# Iqsec1 – IQ motif and SEC7 domain-containing protein 1 in Mus musculus [Q8R0S2]

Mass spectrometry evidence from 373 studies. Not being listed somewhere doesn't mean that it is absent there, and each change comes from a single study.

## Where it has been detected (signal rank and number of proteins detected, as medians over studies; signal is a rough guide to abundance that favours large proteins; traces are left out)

  frontal cortex [#520 of 5400 (2 studies, 300 to 750)]
  ventral tegmental area [#470 of 3200 (1 study)]
  thalamus [#590 of 5200 (2 studies, 360 to 830)]
  cultured hippocampal neurons [#580 of 4400 (1 study)]
  prefrontal cortex [#630 of 5100 (3 studies, 280 to 760)]
  medial prefrontal cortex [#480 of 2400 (1 study)]
  cerebral cortex [#710 of 4500 (15 studies, middle half 550 to 990)]
  striatum [#760 of 4900 (10 studies, middle half 680 to 810)]
  brain [#750 of 4400 (47 studies, middle half 460 to 1100)]
  hippocampus [#720 of 4100 (44 studies, middle half 550 to 920)]
  cortex [#600 of 2500 (3 studies, 410 to 1200)]
  dentate gyrus [#790 of 3800 (2 studies, 650 to 920)]
  blood myeloid cells [#1100 of 6000 (1 study)]
  Purkinje cells [#760 of 2600 (1 study)]
  motor cortex [#680 of 2100 (1 study)]
  corpus callosum [#1100 of 5100 (2 studies, 880 to 1300)]
  hippocampal neurons [#1300 of 7300 (2 studies, 820 to 1800)]
  reticulocytes [#700 of 2000 (1 study)]
  cerebellum [#980 of 3600 (11 studies, middle half 800 to 1300)]
  fetal liver HSPCs [#1000 of 3800 (1 study)]
  brainstem [#1200 of 5000 (2 studies, 1000 to 1400)]
  hippocampal graft (Homo sapiens with Mus musculus) [#1500 of 7600 (1 study)]
  hypothalamus [#1100 of 3900 (9 studies, middle half 870 to 1300)]
  hippocampal slice culture [#740 of 1800 (1 study)]
  forebrain [#1200 of 4700 (2 studies, 950 to 1500)]
  nucleus accumbens [#800 of 1700 (4 studies, 670 to 1300)]
  forebrain excitatory neurons [#1300 of 4700 (1 study)]
  midbrain [#1400 of 5100 (1 study)]
  pancreas [#1800 of 7900 (1 study)]
  liver sinusoidal endothelial cells [#1600 of 6500 (1 study)]
  retina [#1400 of 4500 (9 studies, middle half 1300 to 1800)]
  spinal cord [#1200 of 3300 (5 studies, 430 to 1800)]
  neural retina [#1700 of 6200 (2 studies, 1500 to 1900)]
  cortical neurons [#1600 of 5400 (6 studies, 800 to 3800)]
  ventral mesencephalon [#830 of 1500 (1 study)]
  mixed forebrain culture [#1300 of 3300 (1 study)]
  cerebral microvessels [#1100 of 2300 (1 study)]
  liver endothelial cells [#1400 of 4100 (1 study)]
  fibroblasts [#2000 of 7900 (1 study)]
  hippocampal CA pyramidal cell layer [#1400 of 3800 (1 study)]
  caudate putamen [#880 of 1500 (1 study)]
  medial forebrain bundle [#900 of 1500 (1 study)]
  lens [#1300 of 3100 (2 studies, 1300 to 1400)]
  adipose tissue [#2000 of 6500 (1 study)]
  mini-oocytes [#2000 of 6000 (1 study)]
  kidney glomerulus [#2500 of 8800 (1 study)]
  glomeruli [#2600 of 9700 (1 study)]
  skin fibroblasts [#1900 of 5400 (1 study)]
  dentate gyrus granule cell layer [#1600 of 3700 (1 study)]
  spermatocytes [#2300 of 7000 (1 study)]
  nucleus pulposus [#1800 of 4300 (1 study)]
  B cells [#2300 of 6000 (3 studies, 1000 to 2500)]
  B16 cells [#2200 of 5600 (1 study)]
  glomerular endothelial cells [#1900 of 4000 (1 study)]
  primary neurons [#2900 of 9200 (1 study)]
  oocytes [#1900 of 3900 (3 studies, 1300 to 2700)]
  visceral adipose tissue [#2900 of 8700 (1 study)]
  subcutaneous adipose tissue [#2900 of 8700 (1 study)]
  cancer-associated fibroblasts [#2300 of 5500 (1 study)]
  activated B cells [#2800 of 7800 (2 studies, 2700 to 3000)]
  microglia [#2800 of 7400 (3 studies, 2600 to 3200)]
  spinal cord macrophages [#3000 of 8400 (1 study)]
  spleen B cells [#2500 of 5900 (2 studies, 2400 to 2600)]
  bone marrow [#2900 of 7600 (2 studies, 2400 to 3400)]
  brain endothelial cells [#2600 of 6400 (2 studies, 1400 to 3900)]
  round spermatids [#2800 of 7000 (1 study)]
  circle of Willis [#2100 of 4000 (1 study)]
  preosteoclasts [#2500 of 5600 (1 study)]
  embryo head [#2900 of 7400 (1 study)]
  inhibitory forebrain neurons [#2100 of 3800 (1 study)]
  lung neutrophils [#2200 of 4000 (2 studies)]
  B16-F10 cells [#3000 of 7400 (1 study)]
  thoracic aorta [#3100 of 7900 (1 study)]
  NIH-3T3 cells [#2800 of 6200 (4 studies, 1800 to 4400)]
  spermatogonia [#3100 of 7300 (1 study)]
  mesangial cells [#2100 of 3500 (1 study)]
  sciatic nerve [#3000 of 7000 (3 studies, 3000 to 3300)]
  lung tumor [#2700 of 5500 (1 study)]
  femur [#2900 of 6200 (1 study)]
  lung [#2900 of 6300 (14 studies, middle half 2500 to 3400)]
  astrocytes [#3100 of 6800 (2 studies, 2200 to 3900)]
  forearm bone [#3000 of 6400 (1 study)]
  RAW264.7 cells [#2700 of 5300 (3 studies, 2600 to 3400)]
  skeletal muscle [#3300 of 7500 (2 studies, 2500 to 4100)]
  dorsal root ganglion [#3300 of 7900 (3 studies, 1500 to 3700)]
  late 2-cell embryo [#2700 of 5200 (2 studies, 2600 to 2800)]
  spinal cord neural stem cells [#2800 of 5400 (1 study)]
  cortical astrocytes [#3100 of 6500 (1 study)]
  muscle stem cells [#3200 of 6900 (1 study)]
  pelvis [#3000 of 6100 (1 study)]
  bEnd.3 cells [#2900 of 5300 (2 studies, 2600 to 3100)]
  synovial fluid cells [#2200 of 3100 (1 study)]
  spleen [#3500 of 7800 (8 studies, middle half 3000 to 3700)]
  N9 microglia [#3200 of 6300 (1 study)]
  CD8+ T cells [#3500 of 7700 (2 studies, 3400 to 3600)]
  gonadal white adipocytes [#3500 of 7600 (1 study)]
  bone marrow neutrophils [#2600 of 4200 (1 study)]
  Hepa 1-6 cells [#3600 of 7800 (1 study)]
  embryonic cerebral cortex [#3000 of 5300 (1 study)]
  C2C12 cells [#3200 of 6100 (2 studies)]
  spinal cord stem cell cultures [#2900 of 4900 (1 study)]
  liver [#3300 of 6500 (23 studies, middle half 2900 to 4500)]
  testis [#3900 of 8900 (2 studies, 3500 to 4300)]
  cortico-hippocampal neurons [#2600 of 3800 (1 study)]
  kidney tubules [#3400 of 6600 (1 study)]
  aorta [#2800 of 4600 (2 studies, 2500 to 3100)]
  neocortex [#3000 of 5100 (1 study)]
  epididymal white adipose tissue [#3100 of 5500 (4 studies, 800 to 3900)]
  diaphragm [#3300 of 6100 (1 study)]
  intestinal crypts [#2700 of 4100 (1 study)]
  late 1-cell embryo [#3100 of 5200 (2 studies, 2700 to 3500)]
  gonadal adipose tissue [#3400 of 6400 (1 study)]
  Paneth cells (Mus musculus with Salmonella enterica) [#2900 of 4600 (1 study)]
  heart [#3500 of 6200 (4 studies, 2700 to 4800)]
  bone marrow-derived macrophages [#3500 of 6200 (7 studies, 1600 to 3900)]
  mast cells [#3600 of 6600 (1 study)]
  quadriceps muscle [#2800 of 4000 (1 study)]
  subcutaneous white adipose tissue [#3700 of 7100 (2 studies, 3600 to 3800)]
  J774A.1 cells [#3400 of 5900 (1 study)]
  full-grown oocytes [#2900 of 4200 (1 study)]
  Paneth cells [#3000 of 4600 (1 study)]
  preCFU-E bone marrow progenitors [#3000 of 4400 (1 study)]
  brown adipose tissue [#4000 of 7900 (1 study)]
  immortalized bone marrow-derived macrophages [#3000 of 4400 (1 study)]
  ovary [#3500 of 5900 (1 study)]
  MII oocytes [#3300 of 5200 (2 studies, 3000 to 3600)]
  peritoneal exudate cells [#3200 of 4700 (1 study)]
  kidney [#3700 of 6300 (8 studies, middle half 2100 to 3800)]
  splenic red pulp macrophages [#3700 of 6400 (1 study)]
  peritoneal mast cells [#3200 of 4700 (1 study)]
  glomerulus [#3700 of 6300 (3 studies, 3200 to 3900)]
  peritoneal macrophages [#3900 of 6800 (1 study)]
  E0771 cells [#3700 of 6000 (1 study)]
  anterior presomitic mesoderm [#4100 of 7500 (1 study)]
  embryonic fibroblasts [#4100 of 7300 (8 studies, middle half 3800 to 4800)]
  stomach [#4200 of 7700 (2 studies, 3700 to 4700)]
  posterior presomitic mesoderm [#4100 of 7400 (1 study)]
  pericytes [#3400 of 5000 (1 study)]
  cardiomyocytes [#3600 of 5500 (1 study)]
  BMA3.1A7 cells [#3700 of 5500 (1 study)]
  large intestine [#4300 of 7300 (1 study)]
  podocytes [#4300 of 7400 (1 study)]
  ML-1 cells [#4200 of 7000 (1 study)]
  somites [#4400 of 7500 (1 study)]
  MIN6 cells [#4700 of 8300 (1 study)]
  CD4+ T cells [#4400 of 7100 (1 study)]
  cardiac outflow tract [#4100 of 6200 (1 study)]
  thymus [#4700 of 7900 (2 studies, 4600 to 4800)]
  colon [#5100 of 8800 (3 studies, 4700 to 5500)]
  hepatocytes [#4600 of 7100 (2 studies, 4500 to 4600)]
  cultured microglia [#4600 of 7000 (1 study)]
  blood progenitor cells [#5000 of 8300 (1 study)]
  BV-2 cells [#5000 of 8100 (1 study)]
  IMG microglial cells [#5000 of 7700 (2 studies, 4900 to 5100)]
  hepatoma cells [#5400 of 8600 (1 study)]
  colon epithelial cells [#5200 of 7700 (1 study)]

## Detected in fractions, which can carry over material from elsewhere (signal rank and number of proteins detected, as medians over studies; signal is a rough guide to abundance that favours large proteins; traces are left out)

  prefrontal cortex, synaptic membranes [#200 of 3100 (1 study)]
  spinal cord, insoluble fraction [#240 of 3800 (1 study)]
  hippocampus, synaptic membranes [#210 of 2900 (1 study)]
  brain and spinal cord, myelin [#280 of 4400 (1 study)]
  hippocampus, FACS-sorted mossy fiber synaptosomes [#260 of 2400 (1 study)]
  brain, membranes [#330 of 3900 (3 studies, 310 to 730)]
  brain, synaptoneurosomes [#340 of 4300 (1 study)]
  hippocampus, autophagic vesicles [#230 of 1800 (1 study)]
  cerebral cortex, synaptoneurosomes [#450 of 5500 (2 studies, 420 to 490)]
  forebrain, integral membranes [#290 of 1900 (1 study)]
  cerebral cortex, synaptosomes [#580 of 6400 (2 studies, 320 to 830)]
  brain, synaptic vesicles [#410 of 3100 (1 study)]
  hippocampus, synaptosomes [#520 of 4900 (4 studies, 300 to 730)]
  striatum, synaptic membranes [#380 of 2700 (2 studies, 320 to 450)]
  striatum, synaptosomes [#690 of 7800 (1 study)]
  brain, synaptosomes [#350 of 1800 (1 study)]
  cerebellum, synaptic membranes [#500 of 3000 (1 study)]
  brain, myelin [#310 of 1000 (1 study)]
  brain, mitochondria [#540 of 3100 (1 study)]
  synaptosomes [#480 of 2300 (2 studies, 460 to 500)]
  cerebral cortex, cytosol [#930 of 8200 (1 study)]
  hippocampus, cytosol [#1000 of 7800 (1 study)]
  hippocampus, P2 membrane fraction [#650 of 2900 (1 study)]
  striatum synaptosomes, synaptosomes [#680 of 2500 (1 study)]
  frontal cortex, synaptosomes [#730 of 2800 (1 study)]
  inferior colliculus, synaptosome-enriched P2 fraction [#1200 of 4700 (1 study)]

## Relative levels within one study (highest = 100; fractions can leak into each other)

  glomerular endothelial cells 100, mesangial cells 64, podocytes 36
  brain 100, liver 22, kidney 22
  brain 100, liver 25, kidney 23
  brain 100, lung 22, spleen 14, bone marrow 13, down to small intestine 8
  dorsal spinal cord 100, sciatic nerve 32, dorsal root ganglion 30, paw skin 10

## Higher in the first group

  brain of C57BL/6J mice; 4 weeks vs 1 week of age: 2.4x (n=9)
  whole lenses of postnatal day 30 C57BL/6J mice vs whole lenses of postnatal day 1 C57BL/6J mice; postnatal day 30 vs postnatal day 1, wild type: 5.7x (n=3)
  oocyte-like cells (mini-oocytes) induced in culture from mouse embryonic stem cells vs fully grown oocytes collected from ovaries of mice; 4F mini-oocytes (day 21) vs in vivo fully grown oocytes: 3.3x (n=3)
  oocyte-like cells (mini-oocytes) induced in culture from mouse embryonic stem cells vs fully grown oocytes collected from ovaries of mice; 8F mini-oocytes (day 21) vs in vivo fully grown oocytes: 2.3x (n=3)
  oocytes isolated from mouse ovaries; postnatal day 5 vs day 2: 2x (n=6)
  proximal colon of mice; treated vs untreated: 1.5x (n=8)
  sorted blood reticulocytes of mice; Ube2h conditional knockout vs wild type: 1.3x (n=3)
  sorted blood reticulocytes of mice; Ube2h conditional knockout (Vav1-Cre) vs wild type: 1.4x (n=3)
  sorted blood reticulocytes of mice; Maea conditional knockout (Vav1-Cre) vs wild type: 1.4x (n=2)
  sorted male germ cells from mouse testis; round spermatids vs late diplotene spermatocytes: 2x (n=3)
  sorted male germ cells from mouse testis; zygotene vs leptotene spermatocytes: 2.2x (n=3)
  splenic B cells from adult C57BL/6J mice; fluvastatin pre-treatment vs none, both LPS + IL-4 in normal medium: 1.5x (n=4)
  visceral white adipose tissue of adult male C57BL/6 mice; high-fat diet vs control diet: 1.7x (n=6)
  visceral white adipose tissue of adult male C57BL/6 mice; high-fat diet in low responders vs control diet: 1.8x (n=6)

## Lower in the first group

  mouse oocytes and preimplantation embryos; 8-cell embryo vs 4-cell embryo: 1.8x (n=3)
  mouse embryonic fibroblasts and early iPSC colonies during reprogramming with Yamanaka factors; CYLD-deficient vs wild-type, day 4 of reprogramming: 1.6x (n=3)
  liver of mice; liver-specific Lonp1 knockout vs wild type: 1.8x (n=3)
  matrix vesicles isolated from extracellular matrix of MC3T3-E1 mouse osteoblast cultures; day 21 vs day 7 of osteogenic differentiation: 1.5x (n=3)
  sciatic nerve of 4-week-old male mice; spared nerve injury vs sham surgery, 14 days after: 1.5x (n=6)
  sorted male germ cells from mouse testis; early pachytene vs zygotene spermatocytes: 3.2x (n=3)

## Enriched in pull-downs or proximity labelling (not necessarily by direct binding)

  brain tissue of wild-type and R6/2 Huntington's disease model mice, co-immunoprecipitation; anti-RBM5 rabbit antibody pull-down vs no-antibody control, wild type: quantified only in WT RBM5 rabbit Ab (n=4)
  pull-downs with anti-gephyrin or control binders from cortex and hippocampus lysates of adult C57BL/6J mice vs pull-downs with control IgG from cortex and hippocampus lysates of adult C57BL/6J mice; anti-gephyrin antibody 3B11 pull-down vs control IgG pull-down: 5.6x (n=3, technical repeats)
  pull-downs with anti-gephyrin or control binders from cortex and hippocampus lysates of adult C57BL/6J mice; anti-gephyrin DARPin-hFc 27F3 pull-down vs control DARPin E3_5-hFc pull-down: quantified only in DARPin 27F3 (n=3, technical repeats)
  pull-downs with anti-gephyrin or control binders from cortex and hippocampus lysates of adult C57BL/6J mice; anti-gephyrin DARPin-hFc 27G2 pull-down vs control DARPin E3_5-hFc pull-down: quantified only in DARPin 27G2 (n=3, technical repeats)
  immunoprecipitates from brain hemispheres of newborn (P0) mice; anti-MYT1L pull-down vs IgG control, in wild-type mice: 2.1x (n=3)
  streptavidin pull-downs of biotinylated proteins from mouse cortical neurons; PSD95 turboID vs cytosolic turboID: 3.1x (n=2)
  streptavidin pull-downs of biotinylated proteins from mouse cortical neurons; PSD95 turboID vs no turboID: 3.8x (n=2)
  anti-14-3-3θ pull-downs from cortex of 3-month-old mice vs rabbit IgG control pull-downs from cortex of 3-month-old mice; anti-14-3-3θ pull-down vs rabbit IgG pull-down in Cre control mice: 8.4x (n=12)
  BioID streptavidin pull-downs from cultured mouse cortical neurons; PSD95 BioID pull-down vs luciferase BioID control: 2.1x (n=3)
  biotinylated proteins captured from hippocampal CA1 pyramidal neurons of mice; PSD95 intrabody-TurboID vs control TurboID, wild-type mice, 1 month: 5.4x (n=4)
  biotinylated proteins captured from hippocampal CA1 pyramidal neurons of mice; PSD95 intrabody-TurboID vs control TurboID, AppNL-G-F mice, 1 month: 3.4x (n=4)
  biotinylated proteins captured from hippocampal CA1 pyramidal neurons of mice; PSD95 intrabody-TurboID vs control TurboID, wild-type mice, 6 months: 2.9x (n=4)
  biotinylated proteins captured from hippocampal CA1 pyramidal neurons of mice; PSD95 intrabody-TurboID vs control TurboID, AppNL-G-F mice, 6 months: 2.8x (n=4); this study has 4 more such comparisons
  anti-FLAG pull-downs from hippocampus of P150 mice; PSD95-FLAG pull-down vs no-FLAG control: 8.1x (n=3)
  chromatin immunoprecipitates from formaldehyde-crosslinked lung of C57BL/6N mice; CLOCK pull-down vs IgG control, ZT7: quantified only in CLOCK ZT7 (n=3)
  streptavidin pull-downs from medial forebrain bundle of adult mice with APEX2 expressed in dopaminergic neurons; APEX2 labeling vs APEX2-negative control: 4.7x (n=4)
  anti-DDX41 or IgG immunoprecipitates from mouse retina; anti-DDX41 pull-down from wild-type vs IgG control pull-down: 3.8x (n=4)
  streptavidin pull-downs from somatosensory cortex of Tlx3-Cre mice (layer 5 IT neurons); PSD-targeted TurboID vs no TurboID: 6.1x (n=2)
  streptavidin pull-downs from somatosensory cortex of Tlx3-Cre mice (layer 5 IT neurons); PSD-targeted TurboID vs cytoplasmic TurboID: 4.1x (n=3)
  streptavidin pull-downs from somatosensory cortex of Sim1-Cre mice (layer 5 PT neurons); PSD-targeted TurboID vs no TurboID: 7.4x (n=2)
  streptavidin pull-downs from somatosensory cortex of Sim1-Cre mice (layer 5 PT neurons); PSD-targeted TurboID vs cytoplasmic TurboID: 4x (n=3)
  streptavidin pull-downs from striatum of adult mice with APEX2 expressed in dopaminergic neurons; APEX2 labeling vs APEX2-negative control: 12x (n=4)
  streptavidin pull-downs from ventral midbrain of adult mice with APEX2 expressed in dopaminergic neurons; APEX2 labeling vs APEX2-negative control: 5.4x (n=4)

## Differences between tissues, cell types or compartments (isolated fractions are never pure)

  Mus musculus; isolated brain endothelial cells vs full brain tissue: 4.3x lower (n=4)
  Mus musculus synaptic membranes; cerebellum vs hippocampus, males: 2.1x lower (n=4)
  Mus musculus; cTECs vs mTECs: 1.3x lower (n=3)
  Mus musculus; dorsal spinal cord vs dorsal root ganglia: 3.3x higher (n=6)
  Mus musculus; kidney vs brain: 4.6x lower (n=2)
  Mus musculus; kidney vs brain: 4.3x lower (n=2)
  Mus musculus; liver vs brain: 4.5x lower (n=2)
  Mus musculus; liver vs brain: 4x lower (n=2)
  Mus musculus nuclear extract; lung vs liver, ZT7: 2.2x higher (n=3)
  Mus musculus nuclear extract; lung vs liver, ZT10: 3.1x higher (n=3)
  Mus musculus; mesangial cells vs endothelial cells: 1.5x lower (n=5)
  Mus musculus; podocytes vs endothelial cells: 2.8x lower (n=5)

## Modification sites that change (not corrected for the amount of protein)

  S106 phosphorylation (Q8R0S2): mouse 3T3-L1 adipocytes differentiated in culture; insulin (100 nM, 10 min) vs no insulin, in control cells: 5.7x higher (n=6)
  S106 phosphorylation (Q8R0S2): mouse 3T3-L1 adipocytes differentiated in culture; insulin (100 nM, 10 min) vs no insulin, in dexamethasone-treated cells: 4.2x higher (n=4)
  S106 phosphorylation (Q8R0S2): mouse 3T3-L1 adipocytes differentiated in culture; insulin (100 nM, 10 min) vs no insulin, in MPQ-treated cells: 5.5x higher (n=4)
  S106 phosphorylation (Q8R0S2): mouse 3T3-L1 adipocytes differentiated in culture; chronic insulin vs untreated, both insulin-stimulated: 2.3x lower (n=4)
  S106 phosphorylation (Q8R0S2): ULK1/ULK2 double knockout mouse embryonic fibroblasts; HBSS starvation (1 h) vs fed DMEM, in ULK1-re-expressing cells: 2.8x lower (n=5)
  S108 phosphorylation (Q8R0S2): Erk1-knockout, Erk2-null mouse embryonic stem cells expressing analogue-sensitive Erk2 Q103A and inducible cRAF-ErT2; 4OHT induction of cRAF-ErT2 (2 h) vs non-induced, both with DMSO: 3.5x higher (n=3)
  S108 phosphorylation (Q8R0S2): Erk1-knockout, Erk2-null mouse embryonic stem cells expressing analogue-sensitive Erk2 Q103A and inducible cRAF-ErT2; 1-NM-PP1 vs DMSO pretreatment, both with 4OHT induction: 2.1x lower (n=3)
  S161 phosphorylation (Q8R0S2): cortex of 4-6 week-old mice; TrkC D240A;D242A knock-in vs wild type: 1.4x higher (n=4)
  S179 phosphorylation (Q8R0S2): mouse 3T3-L1 adipocytes differentiated in culture; antimycin A vs untreated, both insulin-stimulated: 1.7x lower (n=4)
  S179 phosphorylation (Q8R0S2): mouse 3T3-L1 adipocytes differentiated in culture; TNF vs untreated, both unstimulated: 1.7x lower (n=4)
  S179 phosphorylation (Q8R0S2): mouse 3T3-L1 adipocytes differentiated in culture; antimycin A vs untreated, both unstimulated: 1.9x lower (n=4)
  S179 phosphorylation (Q8R0S2): Erk1-knockout, Erk2-null mouse embryonic stem cells expressing analogue-sensitive Erk2 Q103A and inducible cRAF-ErT2; 4OHT induction of cRAF-ErT2 (2 h) vs non-induced, both with DMSO: 2x higher (n=3)
  S179 phosphorylation (Q8R0S2): mouse NMuMG mammary epithelial cells stably expressing the indicated construct; full-length Fgfr2 overexpression vs GFP: 1.8x higher (n=4)
  S179 phosphorylation (Q8R0S2): mouse NMuMG mammary epithelial cells stably expressing the indicated construct; Fgfr2 lacking exon 18 overexpression vs GFP: 2.2x higher (n=4)
  S179 phosphorylation (Q8R0S2): striatum of mice; low dose SKF vs vehicle: 14x higher (n=4)
  S223 phosphorylation (Q8R0S2): 3T3-L1 adipocytes differentiated in culture from fibroblasts; BCNU and auranofin (2 h) vs untreated, both stimulated with insulin: 2x higher (n=4)
  S223 phosphorylation (Q8R0S2): 3T3-L1 adipocytes differentiated in culture from fibroblasts; insulin stimulation vs no insulin, both untreated: 7.9x higher (n=4)
  S223 phosphorylation (Q8R0S2): mouse 3T3-L1 adipocytes differentiated in culture; insulin (100 nM, 10 min) vs no insulin, in dexamethasone-treated cells: 9.9x higher (n=4)
  S223 phosphorylation (Q8R0S2): mouse 3T3-L1 adipocytes differentiated in culture; insulin (100 nM, 10 min) vs no insulin, in MPQ-treated cells: 36x higher (n=4)
  S223 phosphorylation (Q8R0S2): mouse 3T3-L1 adipocytes differentiated in culture; insulin (100 nM, 10 min) vs no insulin, in antimycin A-treated cells: 9.5x higher (n=4)
  S223 phosphorylation (Q8R0S2): mouse Ba/F3 pro-B cells expressing JAK2 V617F; Ybx1 shRNA knockdown vs non-targeting shRNA: 2x lower (n=4)
  S223 phosphorylation (Q8R0S2): mouse embryonic stem cells (E14TG2a) differentiated towards epiblast-like cells; 30 min of epiblast-like cell induction vs untreated: 5.3x higher (n=4)
  S251 phosphorylation (Q8R0S2): cortex of 4-6 week-old mice; TrkC D240A;D242A knock-in vs wild type: 1.4x higher (n=4)
  S251 phosphorylation (Q8R0S2): ULK1/ULK2 double knockout mouse embryonic fibroblasts; HBSS starvation (1 h) vs fed DMEM, in ULK1-re-expressing cells: 1.6x higher (n=5)
  S260 phosphorylation (Q8R0S2): ULK1/ULK2 double knockout mouse embryonic fibroblasts; human ULK1 re-expression vs vector control, both starved in HBSS: 11x higher (n=5)
  S398 phosphorylation (Q8R0S2): embryonic hearts of E13.5 mice; Dp1Tyb (three Dyrk1a copies) vs Dp1Tyb with Dyrk1a reduced to two copies: 1.4x higher (n=5)
  S415 phosphorylation (Q8R0S2): mouse 3T3-L1 adipocytes differentiated in culture; chronic insulin vs untreated, both insulin-stimulated: 2x lower (n=4)
  S415 phosphorylation (Q8R0S2): mouse 3T3-L1 adipocytes differentiated in culture; TNF vs untreated, both insulin-stimulated: 1.5x lower (n=4)
  S415 phosphorylation (Q8R0S2): mouse 3T3-L1 adipocytes differentiated in culture; dexamethasone vs untreated, both unstimulated: 1.6x lower (n=4)
  S415 phosphorylation (Q8R0S2): mouse Ba/F3 pro-B cells expressing JAK2 V617F; Ybx1 shRNA knockdown vs non-targeting shRNA: 1.6x lower (n=4)
  S415 phosphorylation (Q8R0S2): embryonic hearts of E13.5 mice; Dp1Tyb (three Dyrk1a copies) vs Dp1Tyb with Dyrk1a reduced to two copies: 1.3x higher (n=5)
  S415 phosphorylation (Q8R0S2): cultured hippocampal neurons from mouse embryos (DIV21); high KCl (56 mM, 5 min) vs low KCl (5.6 mM, 5 min): 1.7x lower (n=4)
  S510 phosphorylation (Q8R0S2): mouse NIH3T3 cell clones stably expressing human Erk1; day 3 vs day 1 after plating, Erk1 R84H: 2.5x higher (n=3)
  S513 phosphorylation (Q8R0S2): hippocampus of adult male C57BL/6N mice; pilocarpine-induced status epilepticus vs mock treatment, both 4 h after, diazepam given to both: 1.4x lower (n=4)
  S88 phosphorylation (Q8R0S2): cortex of 4-6 week-old mice; TrkC D240A;D242A knock-in vs wild type: 2.2x lower (n=4)
  S908 phosphorylation (Q8R0S2): cultured hippocampal neurons from mouse embryos (DIV21); high KCl (56 mM, 5 min) vs low KCl (5.6 mM, 5 min): 2x higher (n=4)
  S923 phosphorylation (Q8R0S2): mouse 3T3-L1 adipocytes differentiated in culture; TNF vs untreated, both unstimulated: 1.8x lower (n=4)
  Y190 phosphotyrosine (Q8R0S2): mouse NMuMG mammary epithelial cells stably expressing the indicated construct; Fgfr2 lacking exon 18 vs full-length Fgfr2: quantified only in Fgfr2-dE18 (n=3)